== A0A3Q1LJT1 Ig-like domain-containing protein, Bos taurus ==

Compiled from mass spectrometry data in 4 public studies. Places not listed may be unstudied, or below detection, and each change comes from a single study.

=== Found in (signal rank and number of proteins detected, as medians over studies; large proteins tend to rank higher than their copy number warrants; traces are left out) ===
• cottage cheese (microbial community with Bos taurus) | #120 of 700 (1 study)
• kefir (microbial community with Bos taurus) | #100 of 390 (1 study)
• yogurt (microbial community with Bos taurus) | #140 of 580 (1 study)
• sour cream (microbial community with Bos taurus) | #130 of 400 (1 study)
• Brie cheese (microbial community with Bos taurus) | #260 of 1400 (1 study)
• milk | #150 of 410 (2 studies, 93 to 210)
• blood plasma | #110 of 180 (1 study)
• corpus luteum | #1100 of 1700 (1 study)